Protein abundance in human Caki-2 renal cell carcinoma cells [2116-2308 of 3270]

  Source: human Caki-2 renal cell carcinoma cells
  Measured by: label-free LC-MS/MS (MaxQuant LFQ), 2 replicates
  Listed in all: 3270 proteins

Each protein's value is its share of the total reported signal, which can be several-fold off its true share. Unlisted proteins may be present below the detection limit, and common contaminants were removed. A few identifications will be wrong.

{"Gene": "UTP14A/UTP14C", "Accession": "Q9BVJ6", "Protein": "U3 small nucleolar RNA-associated protein 14 homolog A", "Amount (ppm)": 18, "Found in": "2/2"}
{"Gene": "GSK3B", "Accession": "P49841", "Protein": "Glycogen synthase kinase-3 beta", "Amount (ppm)": 18, "Found in": "2/2"}
{"Gene": "NHERF2", "Accession": "Q15599", "Protein": "Na(+)/H(+) exchange regulatory cofactor NHE-RF2", "Amount (ppm)": 18, "Found in": "2/2"}
{"Gene": "HIP1", "Accession": "O00291", "Protein": "Huntingtin-interacting protein 1", "Amount (ppm)": 18, "Found in": "2/2"}
{"Gene": "TRMT1L", "Accession": "Q7Z2T5", "Protein": "tRNA (guanine(27)-N(2))-dimethyltransferase", "Amount (ppm)": 18, "Found in": "2/2"}
{"Gene": "CPT1A", "Accession": "P50416", "Protein": "Carnitine O-palmitoyltransferase 1, liver isoform", "Amount (ppm)": 18, "Found in": "2/2"}
{"Gene": "FNDC3B", "Accession": "Q53EP0", "Protein": "Fibronectin type III domain-containing protein 3B", "Amount (ppm)": 18, "Found in": "2/2"}
{"Gene": "NAPRT", "Accession": "Q6XQN6", "Protein": "Nicotinate phosphoribosyltransferase", "Amount (ppm)": 18, "Found in": "2/2"}
{"Gene": "FXR2", "Accession": "P51116", "Protein": "RNA-binding protein FXR2", "Amount (ppm)": 18, "Found in": "2/2"}
{"Gene": "PIP4K2C", "Accession": "Q8TBX8", "Protein": "Phosphatidylinositol 5-phosphate 4-kinase type-2 gamma", "Amount (ppm)": 18, "Found in": "2/2"}
{"Gene": "TTC4", "Accession": "O95801", "Protein": "Tetratricopeptide repeat protein 4", "Amount (ppm)": 18, "Found in": "2/2"}
{"Gene": "NUP54", "Accession": "Q7Z3B4", "Protein": "Nucleoporin p54", "Amount (ppm)": 18, "Found in": "2/2"}
{"Gene": "PIN4", "Accession": "Q9Y237", "Protein": "Peptidyl-prolyl cis-trans isomerase NIMA-interacting 4", "Amount (ppm)": 18, "Found in": "2/2"}
{"Gene": "AMPD2", "Accession": "Q01433", "Protein": "AMP deaminase 2", "Amount (ppm)": 18, "Found in": "2/2"}
{"Gene": "RAB9A/RAB9B", "Accession": "P51151", "Protein": "Ras-related protein Rab-9A", "Amount (ppm)": 18, "Found in": "2/2"}
{"Gene": "WDR18", "Accession": "Q9BV38", "Protein": "WD repeat-containing protein 18", "Amount (ppm)": 18, "Found in": "2/2"}
{"Gene": "CLPP", "Accession": "Q16740", "Protein": "ATP-dependent Clp protease proteolytic subunit, mitochondrial", "Amount (ppm)": 18, "Found in": "2/2"}
{"Gene": "JMJD6", "Accession": "Q6NYC1", "Protein": "Bifunctional arginine demethylase and lysyl-hydroxylase JMJD6", "Amount (ppm)": 18, "Found in": "2/2"}
{"Gene": "DIABLO", "Accession": "Q9NR28", "Protein": "Diablo IAP-binding mitochondrial protein", "Amount (ppm)": 18, "Found in": "1/2"}
{"Gene": "TBC1D15", "Accession": "Q8TC07", "Protein": "TBC1 domain family member 15", "Amount (ppm)": 18, "Found in": "1/2"}
{"Gene": "ASF1B", "Accession": "Q9NVP2", "Protein": "Histone chaperone ASF1B", "Amount (ppm)": 18, "Found in": "2/2"}
{"Gene": "ADPGK", "Accession": "Q9BRR6", "Protein": "ADP-dependent glucokinase", "Amount (ppm)": 18, "Found in": "2/2"}
{"Gene": "IRGQ", "Accession": "Q8WZA9", "Protein": "Immunity-related GTPase family Q protein", "Amount (ppm)": 18, "Found in": "2/2"}
{"Gene": "PPP3R1", "Accession": "P63098", "Protein": "Calcineurin subunit B type 1", "Amount (ppm)": 18, "Found in": "2/2"}
{"Gene": "DYNC1LI2", "Accession": "O43237", "Protein": "Cytoplasmic dynein 1 light intermediate chain 2", "Amount (ppm)": 18, "Found in": "2/2"}
{"Gene": "POLR2C", "Accession": "P19387", "Protein": "DNA-directed RNA polymerase II subunit RPB3", "Amount (ppm)": 18, "Found in": "2/2"}
{"Gene": "DCK", "Accession": "P27707", "Protein": "Deoxycytidine kinase", "Amount (ppm)": 18, "Found in": "2/2"}
{"Gene": "SCRN1", "Accession": "Q12765", "Protein": "Secernin-1", "Amount (ppm)": 18, "Found in": "2/2"}
{"Gene": "PPP1R8", "Accession": "Q12972", "Protein": "Nuclear inhibitor of protein phosphatase 1", "Amount (ppm)": 18, "Found in": "2/2"}
{"Gene": "CARS1", "Accession": "P49589", "Protein": "Cysteine--tRNA ligase, cytoplasmic", "Amount (ppm)": 18, "Found in": "2/2"}
{"Gene": "RNF2", "Accession": "Q99496", "Protein": "E3 ubiquitin-protein ligase RING2", "Amount (ppm)": 18, "Found in": "2/2"}
{"Gene": "TACC3", "Accession": "Q9Y6A5", "Protein": "Transforming acidic coiled-coil-containing protein 3", "Amount (ppm)": 18, "Found in": "2/2"}
{"Gene": "TPMT", "Accession": "P51580", "Protein": "Thiopurine S-methyltransferase", "Amount (ppm)": 18, "Found in": "2/2"}
{"Gene": "SLC25A1", "Accession": "P53007", "Protein": "Tricarboxylate transport protein, mitochondrial", "Amount (ppm)": 18, "Found in": "2/2"}
{"Gene": "KGD4", "Accession": "P82909", "Protein": "Alpha-ketoglutarate dehydrogenase component 4", "Amount (ppm)": 17, "Found in": "2/2"}
{"Gene": "NOL9", "Accession": "Q5SY16", "Protein": "Polynucleotide 5'-hydroxyl-kinase NOL9", "Amount (ppm)": 17, "Found in": "2/2"}
{"Gene": "RASSF7", "Accession": "Q02833", "Protein": "Ras association domain-containing protein 7", "Amount (ppm)": 17, "Found in": "2/2"}
{"Gene": "RMDN1", "Accession": "Q96DB5", "Protein": "Regulator of microtubule dynamics protein 1", "Amount (ppm)": 17, "Found in": "2/2"}
{"Gene": "SMARCA4/SMARCA2", "Accession": "P51532", "Protein": "SWI/SNF-related matrix-associated actin-dependent regulator of chromatin subfamily A member 4", "Amount (ppm)": 17, "Found in": "2/2"}
{"Gene": "RETSAT", "Accession": "Q6NUM9", "Protein": "All-trans-retinol 13,14-reductase", "Amount (ppm)": 17, "Found in": "2/2"}
{"Gene": "HMGN2/HMGN3", "Accession": "P05204", "Protein": "Non-histone chromosomal protein HMG-17", "Amount (ppm)": 17, "Found in": "1/2"}
{"Gene": "SUMF2", "Accession": "Q8NBJ7", "Protein": "Inactive C-alpha-formylglycine-generating enzyme 2", "Amount (ppm)": 17, "Found in": "2/2"}
{"Gene": "COA3", "Accession": "Q9Y2R0", "Protein": "Cytochrome c oxidase assembly factor 3 homolog, mitochondrial", "Amount (ppm)": 17, "Found in": "1/2"}
{"Gene": "ARPC5L", "Accession": "Q9BPX5", "Protein": "Actin-related protein 2/3 complex subunit 5-like protein", "Amount (ppm)": 17, "Found in": "1/2"}
{"Gene": "NECAP2", "Accession": "Q9NVZ3", "Protein": "Adaptin ear-binding coat-associated protein 2", "Amount (ppm)": 17, "Found in": "2/2"}
{"Gene": "RGS10", "Accession": "O43665", "Protein": "Regulator of G-protein signaling 10", "Amount (ppm)": 17, "Found in": "2/2"}
{"Gene": "MRPL14", "Accession": "Q6P1L8", "Protein": "Large ribosomal subunit protein uL14m", "Amount (ppm)": 17, "Found in": "2/2"}
{"Gene": "WDR3", "Accession": "Q9UNX4", "Protein": "WD repeat-containing protein 3", "Amount (ppm)": 17, "Found in": "2/2"}
{"Gene": "PTPN14", "Accession": "Q15678", "Protein": "Tyrosine-protein phosphatase non-receptor type 14", "Amount (ppm)": 17, "Found in": "2/2"}
{"Gene": "ABHD11", "Accession": "Q8NFV4", "Protein": "sn-1-specific diacylglycerol lipase ABHD11", "Amount (ppm)": 17, "Found in": "2/2"}
{"Gene": "AASDHPPT", "Accession": "Q9NRN7", "Protein": "L-aminoadipate-semialdehyde dehydrogenase-phosphopantetheinyl transferase", "Amount (ppm)": 17, "Found in": "2/2"}
{"Gene": "STK39", "Accession": "Q9UEW8", "Protein": "STE20/SPS1-related proline-alanine-rich protein kinase", "Amount (ppm)": 17, "Found in": "1/2"}
{"Gene": "HDHD5", "Accession": "Q9BXW7", "Protein": "Haloacid dehalogenase-like hydrolase domain-containing 5", "Amount (ppm)": 17, "Found in": "2/2"}
{"Gene": "KIF2A", "Accession": "O00139", "Protein": "Kinesin-like protein KIF2A", "Amount (ppm)": 17, "Found in": "2/2"}
{"Gene": "GNA13", "Accession": "Q14344", "Protein": "Guanine nucleotide-binding protein subunit alpha-13", "Amount (ppm)": 17, "Found in": "2/2"}
{"Gene": "VRK1", "Accession": "Q99986", "Protein": "Serine/threonine-protein kinase VRK1", "Amount (ppm)": 17, "Found in": "2/2"}
{"Gene": "NOL6", "Accession": "Q9H6R4", "Protein": "Nucleolar protein 6", "Amount (ppm)": 17, "Found in": "2/2"}
{"Gene": "TTC27", "Accession": "Q6P3X3", "Protein": "Tetratricopeptide repeat protein 27", "Amount (ppm)": 17, "Found in": "2/2"}
{"Gene": "SRP19", "Accession": "P09132", "Protein": "Signal recognition particle 19 kDa protein", "Amount (ppm)": 17, "Found in": "2/2"}
{"Gene": "RAB35", "Accession": "Q15286", "Protein": "Ras-related protein Rab-35", "Amount (ppm)": 17, "Found in": "1/2"}
{"Gene": "MTX1", "Accession": "Q13505", "Protein": "Metaxin-1", "Amount (ppm)": 17, "Found in": "2/2"}
{"Gene": "ATP2B1/ATP2B3", "Accession": "P20020", "Protein": "Plasma membrane calcium-transporting ATPase 1", "Amount (ppm)": 17, "Found in": "2/2"}
{"Gene": "SURF6", "Accession": "O75683", "Protein": "Surfeit locus protein 6", "Amount (ppm)": 17, "Found in": "2/2"}
{"Gene": "IGBP1", "Accession": "P78318", "Protein": "Immunoglobulin-binding protein 1", "Amount (ppm)": 17, "Found in": "1/2"}
{"Gene": "MRPL1", "Accession": "Q9BYD6", "Protein": "Large ribosomal subunit protein uL1m", "Amount (ppm)": 17, "Found in": "2/2"}
{"Gene": "COX6A1", "Accession": "P12074", "Protein": "Cytochrome c oxidase subunit 6A1, mitochondrial", "Amount (ppm)": 17, "Found in": "1/2"}
{"Gene": "TRMT1", "Accession": "Q9NXH9", "Protein": "tRNA (guanine(26)-N(2))-dimethyltransferase", "Amount (ppm)": 17, "Found in": "2/2"}
{"Gene": "CUTA", "Accession": "O60888", "Protein": "Protein CutA", "Amount (ppm)": 17, "Found in": "1/2"}
{"Gene": "PSMG3", "Accession": "Q9BT73", "Protein": "Proteasome assembly chaperone 3", "Amount (ppm)": 17, "Found in": "2/2"}
{"Gene": "OGT", "Accession": "O15294", "Protein": "UDP-N-acetylglucosamine--peptide N-acetylglucosaminyltransferase 110 kDa subunit", "Amount (ppm)": 17, "Found in": "2/2"}
{"Gene": "SNAP23", "Accession": "O00161", "Protein": "Synaptosomal-associated protein 23", "Amount (ppm)": 17, "Found in": "2/2"}
{"Gene": "LNPEP", "Accession": "Q9UIQ6", "Protein": "Leucyl-cystinyl aminopeptidase", "Amount (ppm)": 17, "Found in": "2/2"}
{"Gene": "NSDHL", "Accession": "Q15738", "Protein": "Sterol-4-alpha-carboxylate 3-dehydrogenase, decarboxylating", "Amount (ppm)": 17, "Found in": "2/2"}
{"Gene": "FECH", "Accession": "P22830", "Protein": "Ferrochelatase, mitochondrial", "Amount (ppm)": 17, "Found in": "2/2"}
{"Gene": "MAN2B1", "Accession": "O00754", "Protein": "Lysosomal alpha-mannosidase", "Amount (ppm)": 17, "Found in": "2/2"}
{"Gene": "SRGAP1", "Accession": "Q7Z6B7", "Protein": "SLIT-ROBO Rho GTPase-activating protein 1", "Amount (ppm)": 17, "Found in": "1/2"}
{"Gene": "EIF2B1", "Accession": "Q14232", "Protein": "Translation initiation factor eIF2B subunit alpha", "Amount (ppm)": 16, "Found in": "2/2"}
{"Gene": "MPDU1", "Accession": "O75352", "Protein": "Mannose-P-dolichol utilization defect 1 protein", "Amount (ppm)": 16, "Found in": "2/2"}
{"Gene": "MPI", "Accession": "P34949", "Protein": "Mannose-6-phosphate isomerase", "Amount (ppm)": 16, "Found in": "2/2"}
{"Gene": "DNAJC10", "Accession": "Q8IXB1", "Protein": "DnaJ homolog subfamily C member 10", "Amount (ppm)": 16, "Found in": "2/2"}
{"Gene": "ZNF326", "Accession": "Q5BKZ1", "Protein": "DBIRD complex subunit ZNF326", "Amount (ppm)": 16, "Found in": "1/2"}
{"Gene": "SUPT4H1", "Accession": "P63272", "Protein": "Transcription elongation factor SPT4", "Amount (ppm)": 16, "Found in": "2/2"}
{"Gene": "OVCA2", "Accession": "Q8WZ82", "Protein": "Esterase OVCA2", "Amount (ppm)": 16, "Found in": "2/2"}
{"Gene": "SNRPB2", "Accession": "P08579", "Protein": "U2 small nuclear ribonucleoprotein B''", "Amount (ppm)": 16, "Found in": "1/2"}
{"Gene": "RRP9", "Accession": "O43818", "Protein": "U3 small nucleolar RNA-interacting protein 2", "Amount (ppm)": 16, "Found in": "2/2"}
{"Gene": "TCERG1/TCERG1L", "Accession": "O14776", "Protein": "Transcription elongation regulator 1", "Amount (ppm)": 16, "Found in": "2/2"}
{"Gene": "PHAX", "Accession": "Q9H814", "Protein": "Phosphorylated adapter RNA export protein", "Amount (ppm)": 16, "Found in": "2/2"}
{"Gene": "KPNA6/KPNA5", "Accession": "O60684", "Protein": "Importin subunit alpha-7", "Amount (ppm)": 16, "Found in": "2/2"}
{"Gene": "DNAJC3", "Accession": "Q13217", "Protein": "DnaJ homolog subfamily C member 3", "Amount (ppm)": 16, "Found in": "2/2"}
{"Gene": "EXOSC5", "Accession": "Q9NQT4", "Protein": "Exosome complex component RRP46", "Amount (ppm)": 16, "Found in": "2/2"}
{"Gene": "UTP18", "Accession": "Q9Y5J1", "Protein": "U3 small nucleolar RNA-associated protein 18 homolog", "Amount (ppm)": 16, "Found in": "2/2"}
{"Gene": "SYPL1", "Accession": "Q16563", "Protein": "Synaptophysin-like protein 1", "Amount (ppm)": 16, "Found in": "1/2"}
{"Gene": "ETV6", "Accession": "P41212", "Protein": "Transcription factor ETV6", "Amount (ppm)": 16, "Found in": "2/2"}
{"Gene": "CTPS2", "Accession": "Q9NRF8", "Protein": "CTP synthase 2", "Amount (ppm)": 16, "Found in": "2/2"}
{"Gene": "RTN3", "Accession": "O95197", "Protein": "Reticulon-3", "Amount (ppm)": 16, "Found in": "1/2"}
{"Gene": "PTCD3", "Accession": "Q96EY7", "Protein": "Small ribosomal subunit protein mS39", "Amount (ppm)": 16, "Found in": "2/2"}
{"Gene": "FABP6", "Accession": "P51161", "Protein": "Gastrotropin", "Amount (ppm)": 16, "Found in": "1/2"}
{"Gene": "CERS2", "Accession": "Q96G23", "Protein": "Ceramide synthase 2", "Amount (ppm)": 16, "Found in": "2/2"}
{"Gene": "PTPRJ", "Accession": "Q12913", "Protein": "Receptor-type tyrosine-protein phosphatase eta", "Amount (ppm)": 16, "Found in": "2/2"}
{"Gene": "UBE2T", "Accession": "Q9NPD8", "Protein": "Ubiquitin-conjugating enzyme E2 T", "Amount (ppm)": 16, "Found in": "1/2"}
{"Gene": "CD276", "Accession": "Q5ZPR3", "Protein": "CD276 antigen", "Amount (ppm)": 16, "Found in": "1/2"}
{"Gene": "USP13", "Accession": "Q92995", "Protein": "Ubiquitin carboxyl-terminal hydrolase 13", "Amount (ppm)": 16, "Found in": "2/2"}
{"Gene": "NACC1", "Accession": "Q96RE7", "Protein": "Nucleus accumbens-associated protein 1", "Amount (ppm)": 16, "Found in": "2/2"}
{"Gene": "HMGN5", "Accession": "P82970", "Protein": "High mobility group nucleosome-binding domain-containing protein 5", "Amount (ppm)": 16, "Found in": "2/2"}
{"Gene": "MOV10", "Accession": "Q9HCE1", "Protein": "Helicase MOV-10", "Amount (ppm)": 16, "Found in": "2/2"}
{"Gene": "DCUN1D1", "Accession": "Q96GG9", "Protein": "DCN1-like protein 1", "Amount (ppm)": 16, "Found in": "2/2"}
{"Gene": "MPHOSPH10", "Accession": "O00566", "Protein": "U3 small nucleolar ribonucleoprotein protein MPP10", "Amount (ppm)": 16, "Found in": "2/2"}
{"Gene": "MEMO1", "Accession": "Q9Y316", "Protein": "Protein MEMO1", "Amount (ppm)": 16, "Found in": "2/2"}
{"Gene": "LYPLAL1", "Accession": "Q5VWZ2", "Protein": "Lysophospholipase-like protein 1", "Amount (ppm)": 15, "Found in": "2/2"}
{"Gene": "NDUFA6", "Accession": "P56556", "Protein": "NADH dehydrogenase [ubiquinone] 1 alpha subcomplex subunit 6", "Amount (ppm)": 15, "Found in": "1/2"}
{"Gene": "MRPS2", "Accession": "Q9Y399", "Protein": "Small ribosomal subunit protein uS2m", "Amount (ppm)": 15, "Found in": "2/2"}
{"Gene": "MOGS", "Accession": "Q13724", "Protein": "Mannosyl-oligosaccharide glucosidase", "Amount (ppm)": 15, "Found in": "2/2"}
{"Gene": "NFS1", "Accession": "Q9Y697", "Protein": "Cysteine desulfurase", "Amount (ppm)": 15, "Found in": "2/2"}
{"Gene": "ECI2", "Accession": "O75521", "Protein": "Enoyl-CoA delta isomerase 2", "Amount (ppm)": 15, "Found in": "2/2"}
{"Gene": "LAMTOR2", "Accession": "Q9Y2Q5", "Protein": "Ragulator complex protein LAMTOR2", "Amount (ppm)": 15, "Found in": "2/2"}
{"Gene": "BRAT1", "Accession": "Q6PJG6", "Protein": "Integrator complex assembly factor BRAT1", "Amount (ppm)": 15, "Found in": "2/2"}
{"Gene": "CZIB", "Accession": "Q9NWV4", "Protein": "CXXC motif containing zinc binding protein", "Amount (ppm)": 15, "Found in": "1/2"}
{"Gene": "COX17", "Accession": "Q14061", "Protein": "Cytochrome c oxidase copper chaperone", "Amount (ppm)": 15, "Found in": "1/2"}
{"Gene": "DNAJC5", "Accession": "Q9H3Z4", "Protein": "DnaJ homolog subfamily C member 5", "Amount (ppm)": 15, "Found in": "2/2"}
{"Gene": "MTHFD1L", "Accession": "Q6UB35", "Protein": "Monofunctional C1-tetrahydrofolate synthase, mitochondrial", "Amount (ppm)": 15, "Found in": "2/2"}
{"Gene": "IQGAP3", "Accession": "Q86VI3", "Protein": "Ras GTPase-activating-like protein IQGAP3", "Amount (ppm)": 15, "Found in": "2/2"}
{"Gene": "GOSR1", "Accession": "O95249", "Protein": "Golgi SNAP receptor complex member 1", "Amount (ppm)": 15, "Found in": "2/2"}
{"Gene": "PTPN23", "Accession": "Q9H3S7", "Protein": "Tyrosine-protein phosphatase non-receptor type 23", "Amount (ppm)": 15, "Found in": "2/2"}
{"Gene": "AGK", "Accession": "Q53H12", "Protein": "Acylglycerol kinase, mitochondrial", "Amount (ppm)": 15, "Found in": "2/2"}
{"Gene": "SFXN3", "Accession": "Q9BWM7", "Protein": "Sideroflexin-3", "Amount (ppm)": 15, "Found in": "1/2"}
{"Gene": "WWTR1", "Accession": "Q9GZV5", "Protein": "WW domain-containing transcription regulator protein 1", "Amount (ppm)": 15, "Found in": "2/2"}
{"Gene": "ERAP2", "Accession": "Q6P179", "Protein": "Endoplasmic reticulum aminopeptidase 2", "Amount (ppm)": 15, "Found in": "2/2"}
{"Gene": "STRN3", "Accession": "Q13033", "Protein": "Striatin-3", "Amount (ppm)": 15, "Found in": "2/2"}
{"Gene": "GNB4", "Accession": "Q9HAV0", "Protein": "Guanine nucleotide-binding protein subunit beta-4", "Amount (ppm)": 15, "Found in": "2/2"}
{"Gene": "LUC7L", "Accession": "Q9NQ29", "Protein": "Putative RNA-binding protein Luc7-like 1", "Amount (ppm)": 15, "Found in": "2/2"}
{"Gene": "UHRF1", "Accession": "Q96T88", "Protein": "E3 ubiquitin-protein ligase UHRF1", "Amount (ppm)": 15, "Found in": "2/2"}
{"Gene": "DNTTIP2", "Accession": "Q5QJE6", "Protein": "Deoxynucleotidyltransferase terminal-interacting protein 2", "Amount (ppm)": 15, "Found in": "2/2"}
{"Gene": "PELP1", "Accession": "Q8IZL8", "Protein": "Proline-, glutamic acid- and leucine-rich protein 1", "Amount (ppm)": 15, "Found in": "2/2"}
{"Gene": "HINT2", "Accession": "Q9BX68", "Protein": "Adenosine 5'-monophosphoramidase HINT2", "Amount (ppm)": 15, "Found in": "1/2"}
{"Gene": "SCYL1", "Accession": "Q96KG9", "Protein": "N-terminal kinase-like protein", "Amount (ppm)": 15, "Found in": "2/2"}
{"Gene": "CDC27", "Accession": "P30260", "Protein": "Cell division cycle protein 27 homolog", "Amount (ppm)": 15, "Found in": "2/2"}
{"Gene": "MRPL11", "Accession": "Q9Y3B7", "Protein": "Large ribosomal subunit protein uL11m", "Amount (ppm)": 15, "Found in": "2/2"}
{"Gene": "PTBP2", "Accession": "Q9UKA9", "Protein": "Polypyrimidine tract-binding protein 2", "Amount (ppm)": 15, "Found in": "2/2"}
{"Gene": "PPIL3", "Accession": "Q9H2H8", "Protein": "Peptidyl-prolyl cis-trans isomerase-like 3", "Amount (ppm)": 15, "Found in": "1/2"}
{"Gene": "POLR1G", "Accession": "O15446", "Protein": "DNA-directed RNA polymerase I subunit RPA34", "Amount (ppm)": 14, "Found in": "2/2"}
{"Gene": "PNO1", "Accession": "Q9NRX1", "Protein": "RNA-binding protein PNO1", "Amount (ppm)": 14, "Found in": "2/2"}
{"Gene": "NT5C2", "Accession": "P49902", "Protein": "Cytosolic purine 5'-nucleotidase", "Amount (ppm)": 14, "Found in": "2/2"}
{"Gene": "RDH11", "Accession": "Q8TC12", "Protein": "Retinol dehydrogenase 11", "Amount (ppm)": 14, "Found in": "2/2"}
{"Gene": "EXOSC8", "Accession": "Q96B26", "Protein": "Exosome complex component RRP43", "Amount (ppm)": 14, "Found in": "2/2"}
{"Gene": "ALDH1B1", "Accession": "P30837", "Protein": "Aldehyde dehydrogenase X, mitochondrial", "Amount (ppm)": 14, "Found in": "2/2"}
{"Gene": "PPP1R18", "Accession": "Q6NYC8", "Protein": "Phostensin", "Amount (ppm)": 14, "Found in": "2/2"}
{"Gene": "GMPPB", "Accession": "Q9Y5P6", "Protein": "Mannose-1-phosphate guanylyltransferase catalytic subunit beta", "Amount (ppm)": 14, "Found in": "2/2"}
{"Gene": "OSBPL10", "Accession": "Q9BXB5", "Protein": "Oxysterol-binding protein-related protein 10", "Amount (ppm)": 14, "Found in": "2/2"}
{"Gene": "KCMF1", "Accession": "Q9P0J7", "Protein": "E3 ubiquitin-protein ligase KCMF1", "Amount (ppm)": 14, "Found in": "2/2"}
{"Gene": "SPDL1", "Accession": "Q96EA4", "Protein": "Protein Spindly", "Amount (ppm)": 14, "Found in": "2/2"}
{"Gene": "GOLGA2", "Accession": "Q08379", "Protein": "Golgin subfamily A member 2", "Amount (ppm)": 14, "Found in": "2/2"}
{"Gene": "KIF21A/KIF27/KIF7", "Accession": "Q7Z4S6", "Protein": "Kinesin-like protein KIF21A", "Amount (ppm)": 14, "Found in": "2/2"}
{"Gene": "COPS8", "Accession": "Q99627", "Protein": "COP9 signalosome complex subunit 8", "Amount (ppm)": 14, "Found in": "1/2"}
{"Gene": "NDUFA13", "Accession": "Q9P0J0", "Protein": "NADH dehydrogenase [ubiquinone] 1 alpha subcomplex subunit 13", "Amount (ppm)": 14, "Found in": "2/2"}
{"Gene": "FAM136A", "Accession": "Q96C01", "Protein": "Protein FAM136A", "Amount (ppm)": 14, "Found in": "1/2"}
{"Gene": "CARMIL1", "Accession": "Q5VZK9", "Protein": "F-actin-uncapping protein LRRC16A", "Amount (ppm)": 14, "Found in": "2/2"}
{"Gene": "SNX8", "Accession": "Q9Y5X2", "Protein": "Sorting nexin-8", "Amount (ppm)": 14, "Found in": "2/2"}
{"Gene": "ATP5MK", "Accession": "Q96IX5", "Protein": "ATP synthase F(0) complex subunit k, mitochondrial", "Amount (ppm)": 14, "Found in": "1/2"}
{"Gene": "ERGIC3", "Accession": "Q9Y282", "Protein": "Endoplasmic reticulum-Golgi intermediate compartment protein 3", "Amount (ppm)": 14, "Found in": "2/2"}
{"Gene": "RBM28", "Accession": "Q9NW13", "Protein": "RNA-binding protein 28", "Amount (ppm)": 14, "Found in": "2/2"}
{"Gene": "SRPRA", "Accession": "P08240", "Protein": "Signal recognition particle receptor subunit alpha", "Amount (ppm)": 14, "Found in": "2/2"}
{"Gene": "SWAP70", "Accession": "Q9UH65", "Protein": "Switch-associated protein 70", "Amount (ppm)": 14, "Found in": "1/2"}
{"Gene": "PRKACB", "Accession": "P22694", "Protein": "cAMP-dependent protein kinase catalytic subunit beta", "Amount (ppm)": 14, "Found in": "2/2"}
{"Gene": "NDUFB11", "Accession": "Q9NX14", "Protein": "NADH dehydrogenase [ubiquinone] 1 beta subcomplex subunit 11, mitochondrial", "Amount (ppm)": 14, "Found in": "2/2"}
{"Gene": "ZPR1", "Accession": "O75312", "Protein": "Zinc finger protein ZPR1", "Amount (ppm)": 14, "Found in": "2/2"}
{"Gene": "FGF2", "Accession": "P09038", "Protein": "Fibroblast growth factor 2", "Amount (ppm)": 14, "Found in": "2/2"}
{"Gene": "SH2D4A", "Accession": "Q9H788", "Protein": "SH2 domain-containing protein 4A", "Amount (ppm)": 14, "Found in": "2/2"}
{"Gene": "DCPS", "Accession": "Q96C86", "Protein": "m7GpppX diphosphatase", "Amount (ppm)": 14, "Found in": "2/2"}
{"Gene": "WTAP", "Accession": "Q15007", "Protein": "Pre-mRNA-splicing regulator WTAP", "Amount (ppm)": 14, "Found in": "2/2"}
{"Gene": "MAK16", "Accession": "Q9BXY0", "Protein": "Protein MAK16 homolog", "Amount (ppm)": 14, "Found in": "2/2"}
{"Gene": "MRPL24", "Accession": "Q96A35", "Protein": "Large ribosomal subunit protein uL24m", "Amount (ppm)": 14, "Found in": "1/2"}
{"Gene": "RPS6KA3/RPS6KA6", "Accession": "P51812", "Protein": "Ribosomal protein S6 kinase alpha-3", "Amount (ppm)": 14, "Found in": "2/2"}
{"Gene": "THOC6", "Accession": "Q86W42", "Protein": "THO complex subunit 6", "Amount (ppm)": 14, "Found in": "2/2"}
{"Gene": "EMC2", "Accession": "Q15006", "Protein": "ER membrane protein complex subunit 2", "Amount (ppm)": 14, "Found in": "1/2"}
{"Gene": "PRIM1", "Accession": "P49642", "Protein": "DNA primase small subunit", "Amount (ppm)": 14, "Found in": "2/2"}
{"Gene": "KDM1A", "Accession": "O60341", "Protein": "Lysine-specific histone demethylase 1A", "Amount (ppm)": 14, "Found in": "2/2"}
{"Gene": "DCLK1", "Accession": "O15075", "Protein": "Serine/threonine-protein kinase DCLK1", "Amount (ppm)": 14, "Found in": "2/2"}
{"Gene": "MCFD2", "Accession": "Q8NI22", "Protein": "Multiple coagulation factor deficiency protein 2", "Amount (ppm)": 14, "Found in": "1/2"}
{"Gene": "FCHO2", "Accession": "Q0JRZ9", "Protein": "F-BAR domain only protein 2", "Amount (ppm)": 14, "Found in": "1/2"}
{"Gene": "NRG1", "Accession": "Q02297", "Protein": "Pro-neuregulin-1, membrane-bound isoform", "Amount (ppm)": 14, "Found in": "2/2"}
{"Gene": "PCM1", "Accession": "Q15154", "Protein": "Pericentriolar material 1 protein", "Amount (ppm)": 14, "Found in": "1/2"}
{"Gene": "POLD1", "Accession": "P28340", "Protein": "DNA polymerase delta catalytic subunit", "Amount (ppm)": 14, "Found in": "2/2"}
{"Gene": "KNTC1", "Accession": "P50748", "Protein": "Kinetochore-associated protein 1", "Amount (ppm)": 14, "Found in": "2/2"}
{"Gene": "NR2C2AP", "Accession": "Q86WQ0", "Protein": "Nuclear receptor 2C2-associated protein", "Amount (ppm)": 14, "Found in": "2/2"}
{"Gene": "CASK", "Accession": "O14936", "Protein": "Peripheral plasma membrane protein CASK", "Amount (ppm)": 13, "Found in": "2/2"}
{"Gene": "NEDD4", "Accession": "P46934", "Protein": "E3 ubiquitin-protein ligase NEDD4", "Amount (ppm)": 13, "Found in": "1/2"}
{"Gene": "CTSL", "Accession": "P07711", "Protein": "Procathepsin L", "Amount (ppm)": 13, "Found in": "2/2"}
{"Gene": "HYPK", "Accession": "Q9NX55", "Protein": "Huntingtin-interacting protein K", "Amount (ppm)": 13, "Found in": "1/2"}
{"Gene": "CNOT3", "Accession": "O75175", "Protein": "CCR4-NOT transcription complex subunit 3", "Amount (ppm)": 13, "Found in": "2/2"}
{"Gene": "NUCKS1", "Accession": "Q9H1E3", "Protein": "Nuclear ubiquitous casein and cyclin-dependent kinase substrate 1", "Amount (ppm)": 13, "Found in": "2/2"}
{"Gene": "CUL4A", "Accession": "Q13619", "Protein": "Cullin-4A", "Amount (ppm)": 13, "Found in": "2/2"}
{"Gene": "MRPL44", "Accession": "Q9H9J2", "Protein": "Large ribosomal subunit protein mL44", "Amount (ppm)": 13, "Found in": "2/2"}
{"Gene": "DCUN1D5", "Accession": "Q9BTE7", "Protein": "DCN1-like protein 5", "Amount (ppm)": 13, "Found in": "2/2"}